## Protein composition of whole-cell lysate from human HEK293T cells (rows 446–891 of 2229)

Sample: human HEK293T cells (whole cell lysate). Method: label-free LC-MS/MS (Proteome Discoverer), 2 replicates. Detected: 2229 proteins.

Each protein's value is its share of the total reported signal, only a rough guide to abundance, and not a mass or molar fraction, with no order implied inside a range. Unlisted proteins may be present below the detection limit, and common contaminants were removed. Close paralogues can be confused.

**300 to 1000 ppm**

| gene name | accession |
| --- | --- |
| A0A1U9X9A1 | A0A1U9X9A1 |
| ATP5MG | O75964 |
| DKC1 | O60832 |
| DUT | P33316 |
| ECHS1 | A0A384MDW7 |
| EMD | P50402 |
| HSPH1 | Q92598 |
| OAT | P04181 |
| PSMB1 | P20618 |
| PSMC5 | P62195 |
| PYCR2 | Q96C36 |
| RBM39 | Q14498 |
| RPL28 | P46779 |
| SERBP1 | Q8NC51 |
| SET | Q01105 |
| SRSF2 | Q01130 |

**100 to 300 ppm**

| gene | accession |
| --- | --- |
| A0A1U9XBB2 | A0A1U9XBB2 |
| A8K2W7 | A8K2W7 |
| A8K329 | A8K329 |
| A8K4A8 | A8K4A8 |
| A8K566 | A8K566 |
| A8K651 | A8K651 |
| A8K6D2 | A8K6D2 |
| A8K6I4 | A8K6I4 |
| A8K7D9 | A8K7D9 |
| A8K7N0 | A8K7N0 |
| A8K7T4 | A8K7T4 |
| A8K897 | A8K897 |
| A8K8D9 | A8K8D9 |
| A8K905 | A8K905 |
| A8K9U0 | A8K9U0 |
| A8QI98 | A8QI98 |
| AARS2 | Q5JTZ9 |
| ABCE1 | P61221 |
| ABHD14B | Q96IU4 |
| ACIN1 | Q9UKV3 |
| ACO2 | A2A274 |
| ACOT7 | O00154 |
| ACTL6A | O96019 |
| ACTR1A | P61163 |
| ACTR2 | P61160 |
| ACTR3 | P61158 |
| ADI1 | Q9BV57 |
| ADSL | P30566 |
| ADSS2 | P30520 |
| AGL | A0A0M4G3H8 |
| AHSA1 | O95433 |
| AK4 | A0A384N647 |
| AKR7A2 | O43488 |
| ALDH2 | P05091 |
| ALDH7A1 | A0A1B0GW77 |
| ANP32B | Q92688 |
| ANXA2 | P07355 |
| AP2A2 | O94973 |
| API5 | Q9BZZ5 |
| ARCN1 | P48444 |
| ARF4 | P18085 |
| ARHGDIA | J3QQX2 |
| ARPC2 | O15144 |
| ARPC4-TTLL3 | F8WCF6 |
| ATP1B3 | P54709 |
| ATP2A2 | P16615 |
| ATP5ME | P56385 |
| ATP5PD | O75947 |
| ATP6V1A | P38606 |
| ATP6V1B2 | P21281 |
| B0AZQ4 | B0AZQ4 |
| B2R665 | B2R665 |
| B2R6K4 | B2R6K4 |
| B2R6U8 | B2R6U8 |
| B2R6X6 | B2R6X6 |
| B2R802 | B2R802 |
| B2R960 | B2R960 |
| B2R983 | B2R983 |
| B2RBE0 | B2RBE0 |
| B2RD27 | B2RD27 |
| B2RDQ3 | B2RDQ3 |
| B2RDY9 | B2RDY9 |
| B3KN57 | B3KN57 |
| B3KQF0 | B3KQF0 |
| B3KTJ9 | B3KTJ9 |
| B3KW79 | B3KW79 |
| B3KY04 | B3KY04 |
| B4DLN1 | B4DLN1 |
| B4DMN1 | B4DMN1 |
| B4DPD5 | B4DPD5 |
| B4DS05 | B4DS05 |
| B4DWX3 | B4DWX3 |
| B4DX14 | B4DX14 |
| BAG6 | A0A0G2JK23 |
| BOLA2 | A0A087WZT3 |
| BRIX1 | Q8TDN6 |
| BTF3 | P20290 |
| BUB3 | O43684 |
| CALM1 | E7EMB3 |
| CAPRIN1 | Q14444 |
| CAPZB | B4DWA6 |
| CBX3 | Q13185 |
| CCDC124 | Q96CT7 |
| CCDC47 | Q96A33 |
| CDKN2A | P42771 |
| CELF1 | G5EA30 |
| CENPV | Q7Z7K6 |
| CHD4 | A0A0C4DGG9 |
| CHERP | Q8IWX8 |
| CHMP4B | Q9H444 |
| CKAP4 | Q07065 |
| CNBP | P62633 |
| CNPY2 | Q9Y2B0 |
| COASY | Q13057 |
| COMT | P21964 |
| COPB1 | P53618 |
| COPB2 | P35606 |
| COPG1 | Q9Y678 |
| COX6C | P09669 |
| COX7A2 | H0UI06 |
| CPNE3 | O75131 |
| CPOX | P36551 |
| CPSF1 | Q10570 |
| CPSF2 | Q9P2I0 |
| CPSF6 | Q16630 |
| CSNK2B | Q5SRQ6 |
| CSTB | P04080 |
| CSTF1 | Q05048 |
| CTH | P32929 |
| CTNNB1 | A0A2R8Y5A3 |
| CTPS1 | P17812 |
| CUTA | O60888 |
| CYB5R3 | P00387 |
| CYC1 | P08574 |
| DCTN1 | E7EX90 |
| DCTN2 | V9HW58 |
| DCTPP1 | Q9H773 |
| DDT | J3KQ18 |
| DDX18 | Q9NVP1 |
| DDX23 | Q9BUQ8 |
| DDX27 | Q96GQ7 |
| DDX46 | A0A0C4DG89 |
| DDX50 | Q9BQ39 |
| DDX6 | P26196 |
| DECR1 | Q16698 |
| DFFA | O00273 |
| DHX30 | Q7L2E3 |
| DHX36 | Q9H2U1 |
| DKFZp686L20222 | Q5H9N4 |
| DLST | P36957 |
| DNAJC7 | Q99615 |
| DTYMK | P23919 |
| ECH1 | Q13011 |
| ECI1 | P42126 |
| ECPAS | J3KN16 |
| EDC4 | Q6P2E9 |
| EIF2S1 | P05198 |
| EIF2S2 | P20042 |
| EIF3E | P60228 |
| EIF3F | B3KSH1 |
| EIF3I | Q13347 |
| EIF3K | Q9UBQ5 |
| EIF3L | B0QY89 |
| EIF3M | Q7L2H7 |
| EIF4A1 | J3KSZ0 |
| EIF4B | B4DRM3 |
| EIF4E | D6RBW1 |
| EIF5 | P55010 |
| EIF5B | A0A087WUT6 |
| ENAH | Q8N8S7 |
| ERH | P84090 |
| ERLIN2 | O94905 |
| ERP29 | P30040 |
| ESYT1 | A0A024RB16 |
| ETF1 | P62495 |
| EWSR1 | Q01844 |
| EXOSC10 | Q01780 |
| EXOSC2 | Q13868 |
| EXOSC4 | Q9NPD3 |
| EXOSC5 | Q9NQT4 |
| EXOSC6 | Q5RKV6 |
| EZR | E7EQR4 |
| FEN1 | P39748 |
| FH | P07954 |
| FKBP1A | P62942 |
| FSCN1 | Q16658 |
| FTSJ3 | Q8IY81 |
| GDI1 | P31150 |
| GEMIN5 | Q8TEQ6 |
| GFPT1 | Q06210 |
| GLA | A0A3B3IUC4 |
| GMPS | P49915 |
| GRHPR | Q5M7Z5 |
| GRWD1 | Q9BQ67 |
| GSR | P00390 |
| GTF3C1 | Q12789 |
| H1-0 | P07305 |
| HADH | E9PF18 |
| HADHA | H0YFD6 |
| HAT1 | O14929 |
| HCFC1 | A6NEM2 |
| HDAC2 | Q92769 |
| HDHD5 | Q9BXW7 |
| HEL-S-55 | V9HW35 |
| HK1 | B3KXY9 |
| HMGB3 | O15347 |
| HNRNPH2 | P55795 |
| HNRNPUL2 | Q1KMD3 |
| HP1BP3 | Q5SSJ5 |
| HSPA4L | O95757 |
| HUWE1 | Q7Z6Z7 |
| IARS2 | Q9NSE4 |
| IDH2 | P48735 |
| IDH3A | P50213 |
| IGF2BP2 | F8W930 |
| IGF2BP3 | O00425 |
| IMMT | Q16891 |
| IPO4 | Q8TEX9 |
| IPO7 | O95373 |
| IQGAP1 | A4QPB0 |
| IRS4 | O14654 |
| KARS1 | Q15046 |
| LAMP2 | P13473 |
| LAMTOR1 | Q6IAA8 |
| LAP3 | P28838 |
| LARP1 | Q6PKG0 |
| LETM1 | O95202 |
| LMNA | P02545 |
| LONP1 | E5KMI6 |
| LRRC47 | Q8N1G4 |
| LSM2 | Q9Y333 |
| LSM3 | B2R5H5 |
| LSM7 | Q9UK45 |
| LTA4H | P09960 |
| MACROD1 | Q9BQ69 |
| MACROH2A2 | Q9P0M6 |
| MAP4 | E7EVA0 |
| MAP7 | A0A087WZ40 |
| MAPK1 | P28482 |
| MAPRE1 | Q15691 |
| MAT2A | P31153 |
| MCCC2 | Q9HCC0 |
| MDN1 | Q9NU22 |
| ME2 | P23368 |
| MOV10 | Q9HCE1 |
| MRI1 | Q9BV20 |
| MRTO4 | Q9UKD2 |
| MTA2 | O94776 |
| MTAP | B4DUC8 |
| MTCH2 | Q9Y6C9 |
| MTHFD1L | B7ZM99 |
| MTHFD2 | P13995 |
| MYDGF | Q969H8 |
| MYH10 | P35580 |
| MYL12A | J3QRS3 |
| NACA | E9PAV3 |
| NAMPT | P43490 |
| NANS | Q9NR45 |
| NARS1 | O43776 |
| NAT10 | Q9H0A0 |
| NCLN | Q969V3 |
| NDUFA10 | E7ESZ7 |
| NDUFA13 | Q9P0J0 |
| NDUFA4 | O00483 |
| NDUFA5 | Q16718 |
| NDUFS1 | P28331 |
| NDUFS2 | O75306 |
| NDUFS3 | O75489 |
| NDUFS8 | O00217 |
| NDUFV1 | P49821 |
| NHP2 | Q9NX24 |
| NIPSNAP1 | Q9BPW8 |
| NNT | Q13423 |
| NOP2 | P46087 |
| NPM3 | O75607 |
| NSF | P46459 |
| NSUN2 | Q08J23 |
| NTPCR | Q9BSD7 |
| NUDC | Q9Y266 |
| NUDT5 | A6NFX8 |
| NUP210 | Q8TEM1 |
| NUTF2 | P61970 |
| OGDH | E9PCR7 |
| OLA1 | J3KQ32 |
| PABPC4 | Q6IQ30 |
| PABPN1 | Q86U42 |
| PAFAH1B2 | P68402 |
| PAFAH1B3 | Q15102 |
| PCK2 | A0A0S2Z430 |
| PDCD11 | A0A3B3IUD7 |
| PDCD5 | O14737 |
| PDLIM1 | O00151 |
| PDXK | O00764 |
| PEDS1-UBE2V1 | I3L0A0 |
| PES1 | O00541 |
| PFDN2 | Q9UHV9 |
| PFKL | P17858 |
| PFKM | A0A2R8Y891 |
| PGAM5 | Q96HS1 |
| PGD | P52209 |
| PGLS | O95336 |
| PGRMC2 | O15173 |
| PHF5A | Q7RTV0 |
| PHF6 | A0A0D9SGE8 |
| PITRM1 | Q5JRX3 |
| PLRG1 | O43660 |
| POLDIP3 | F6VRR5 |
| POLR2B | P30876 |
| PPAT | Q06203 |
| PPP1CB | P62140 |
| PPP1R8 | Q12972 |
| PPP2CA | P67775 |
| PRIC295 | E1NZA1 |
| PRKAR2A | A8KAH7 |
| PRKCSH | B4DJQ5 |
| PRMT1 | Q99873 |
| PRMT5 | O14744 |
| PRPF6 | O94906 |
| PRRC2A | P48634 |
| PSMA2 | P25787 |
| PSMB2 | P49721 |
| PSMB3 | P49720 |
| PSMB4 | P28070 |
| PSMB6 | P28072 |
| PSMC3 | P17980 |
| PSMC6 | A0A087X2I1 |
| PSMD13 | Q9UNM6 |
| PSMD14 | O00487 |
| PSMD3 | O43242 |
| PSMD4 | P55036 |
| PSMD6 | Q15008 |
| PSMD8 | P48556 |
| PSME3 | A0A024R203 |
| PSPC1 | Q8WXF1 |
| PTGES3 | B3KUY2 |
| PYCR1 | A0A1B2JLU7 |
| Q59EA2 | Q59EA2 |
| Q5RLJ0 | Q5RLJ0 |
| Q8N7G1 | Q8N7G1 |
| RAB10 | P61026 |
| RAB2A | P61019 |
| RAB5C | P51148 |
| RAC1 | A4D2P0 |
| RANBP2 | P49792 |
| RANGAP1 | P46060 |
| RAP1B | P61224 |
| RBBP4 | Q09028 |
| RBM3 | P98179 |
| RCN1 | Q15293 |
| RFC4 | P35249 |
| RHOA | P61586 |
| RNH1 | P13489 |
| RNPS1 | Q15287 |
| RO60 | P10155 |
| RPA1 | P27694 |
| RPA3 | P35244 |
| RPL35A | P18077 |
| RPL37A | P61513 |
| RPL9 | P32969 |
| RPRD1B | Q9NQG5 |
| RPS15 | K7ELC2 |
| RRP12 | B3KMR5 |
| RRS1 | Q15050 |
| SAP18 | O00422 |
| SART3 | Q15020 |
| SCAMP3 | O14828 |
| SDHB | P21912 |
| SEC22B | O75396 |
| SEC23A | Q15436 |
| SEC31A | D6REX3 |
| SEPTIN7 | E7EPK1 |
| SERPINH1 | P50454 |
| SF1 | A0A024R566 |
| SF3A2 | Q05DF2 |
| SLC1A5 | Q15758 |
| SMARCA4 | A0A0A0MT49 |
| SMARCA5 | O60264 |
| SMARCC1 | Q58EY4 |
| SMC1A | Q14683 |
| SMC2 | B3KMB1 |
| SMC4 | Q9NTJ3 |
| SMU1 | Q2TAY7 |
| SNRPA1 | P09661 |
| SNRPF | P62306 |
| SRI | P30626 |
| SRP14 | P37108 |
| SRP72 | O76094 |
| SRP9 | P49458 |
| SRPRB | Q9Y5M8 |
| SRRT | Q9BXP5 |
| SRSF10 | O75494 |
| SRSF11 | Q05519 |
| SRSF5 | Q13243 |
| SSR4 | P51571 |
| STRAP | Q9Y3F4 |
| STUB1 | Q9UNE7 |
| SUCLG1 | P53597 |
| SUMO1 | B8ZZN6 |
| TARDBP | Q13148 |
| TBCA | E5RHG6 |
| TBL3 | Q12788 |
| TCEA1 | A0A1W2PPZ5 |
| TCERG1 | O14776 |
| TCOF1 | E7ETY2 |
| TFRC | A8K6Q8 |
| THEM6 | Q8WUY1 |
| TIMM13 | Q9Y5L4 |
| TMEM237 | L0R6S1 |
| TMX1 | Q9H3N1 |
| TNPO1 | Q92973 |
| TOMM40 | O96008 |
| TOMM70 | O94826 |
| TOP2A | P11388 |
| TOP2B | Q02880 |
| TP53 | A0A0U1RQC9 |
| TPD52L2 | A0A087WYR3 |
| TPP2 | P29144 |
| TPR | P12270 |
| TPT1 | A0A0B4J2C3 |
| TRA2A | Q13595 |
| TRMT10C | Q7L0Y3 |
| TRMT112 | Q9UI30 |
| TSN | Q15631 |
| TSR1 | Q2NL82 |
| TTLL12 | Q14166 |
| TXNDC17 | Q9BRA2 |
| TXNDC5 | Q8NBS9 |
| TXNRD1 | Q16881 |
| U2SURP | O15042 |
| UBE2D3 | A0A087WY85 |
| UBE2M | P61081 |
| UBE2N | P61088 |
| UBR4 | Q5T4S7 |
| UCHL5 | Q9Y5K5 |
| UQCRFS1P1 | P0C7P4 |
| USO1 | O60763 |
| USP10 | Q14694 |
| USP7 | Q93009 |
| VAPB | O95292 |
| VAT1 | Q99536 |
| VCL | P18206 |
| WDR43 | Q15061 |
| WDR77 | Q9BQA1 |
| YWHAQ | P27348 |
| ZFR | B2RNR6 |

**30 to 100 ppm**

| gene | accession |
| --- | --- |
| ABCF1 | Q8NE71 |
| GPS1 | Q13098 |
| NOLC1 | A0A0A0MRM9 |
| PELP1 | B4DR36 |
| SUPT6H | Q7KZ85 |